## Dmel\CG10973 LD28549p in Drosophila melanogaster [Q95RI2]

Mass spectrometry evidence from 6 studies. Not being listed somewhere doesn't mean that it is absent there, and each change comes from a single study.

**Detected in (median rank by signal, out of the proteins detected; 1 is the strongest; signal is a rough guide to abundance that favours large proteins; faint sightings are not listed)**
  testis: rank 2000 of 5700 (1 study)
  S2R+ cells: rank 1800 of 4200 (1 study)
  prepupa: rank 2700 of 6900 (1 study)
  larva: rank 2800 of 5100 (2 studies, 2100 to 3500)

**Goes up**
  dissected guts of adult female Drosophila melanogaster | P. entomophila infection (16 h) vs uninfected | 1.6-fold (n=5)

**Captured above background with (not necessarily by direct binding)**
  NeutrAvidin pull-downs of biotinylated proteins from fat body of Drosophila melanogaster larvae 0 h after wing imaginal disc ablation | cytosolic V5-TurboID vs lacZ without TurboID | 3.1-fold (n=3)